**Vps18 – Vacuolar protein sorting-associated protein 18 homolog in Rattus norvegicus**

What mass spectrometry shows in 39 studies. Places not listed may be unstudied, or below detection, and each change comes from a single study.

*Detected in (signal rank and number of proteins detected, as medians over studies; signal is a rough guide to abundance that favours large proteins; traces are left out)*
* atrial cardiomyocytes — no. 1300 of 4400 (1 study)
* neurointermediate lobe of pituitary — no. 1800 of 7400 (2 studies, 1800 to 1900)
* oligodendrocyte precursor cells — no. 1500 of 3400 (1 study)
* cerebral cortex — no. 1800 of 3900 (1 study)
* NR8383 cells — no. 2200 of 6000 (1 study)
* brain — no. 2200 of 6100 (2 studies, 1300 to 3200)
* spinal cord — no. 2300 of 6700 (2 studies, 2100 to 2600)
* frontal cortex — no. 2200 of 5800 (2 studies, 1900 to 2600)
* bone marrow mesenchymal stromal cells — no. 2500 of 7300 (1 study)
* medial prefrontal cortex — no. 2000 of 4500 (1 study)
* kidney — no. 2600 of 7300 (3 studies, 2500 to 3100)
* testis — no. 2300 of 5600 (1 study)
* cortical neurons — no. 2100 of 4700 (1 study)
* lung — no. 2800 of 7600 (2 studies, 2700 to 3000)
* heart — no. 2600 of 6500 (2 studies, 2000 to 3200)
* INS-1E cells — no. 3300 of 10000 (1 study)
* submandibular gland — no. 2200 of 4700 (1 study)
* nucleus accumbens — no. 2600 of 5900 (2 studies, 1800 to 3400)
* cardiomyocytes — no. 2600 of 5500 (1 study)
* hippocampus — no. 2700 of 5600 (5 studies, 2100 to 3200)
* R28 cells — no. 2400 of 4200 (1 study)
* Sertoli cells — no. 2500 of 4400 (1 study)
* cultured neuronal cells — no. 3100 of 6300 (1 study)
* prostate — no. 2400 of 3900 (1 study)
* trigeminal ganglion — no. 2800 of 4800 (1 study)
* spermatocytes — no. 2700 of 4300 (1 study)
* spermatids — no. 2700 of 4200 (1 study)
* PC12 cells — no. 2600 of 3900 (1 study)
* medial amygdala — no. 3000 of 4500 (1 study)
* kidney tubules — no. 3400 of 5900 (1 study)
* cerebellum molecular layer — no. 3200 of 5100 (1 study)
* left atrium — no. 3500 of 5600 (1 study)
* right atrium — no. 3600 of 5700 (1 study)
* left ventricle — no. 3500 of 5400 (1 study)
* cerebellar white matter — no. 3400 of 4900 (1 study)
* right ventricle — no. 3600 of 5300 (1 study)
* heart primordium — no. 4200 of 7200 (1 study)
* glomerulus — no. 4100 of 6200 (1 study)
* primitive heart tube — no. 4800 of 7100 (1 study)

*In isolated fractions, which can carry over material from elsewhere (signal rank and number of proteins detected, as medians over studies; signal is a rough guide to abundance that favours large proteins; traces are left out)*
* brain, synaptic vesicles — no. 900 of 3200 (1 study)
* INS-1E cells, membranes — no. 1800 of 9300 (1 study)
* frontal cortex, synaptosomes — no. 1800 of 6700 (1 study)

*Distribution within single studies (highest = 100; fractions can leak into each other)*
* fractions of INS-1E cells: membranes 100, whole 44, nucleus 29, cytoplasm 23

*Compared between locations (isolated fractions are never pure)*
* cytoplasm vs total lysate [Rattus norvegicus INS-1E cells]: 2.5-fold lower (n=3)
* membrane fraction vs total lysate [Rattus norvegicus INS-1E cells]: 1.9-fold higher (n=3)
* nucleus vs total lysate [Rattus norvegicus INS-1E cells]: 1.5-fold lower (n=3)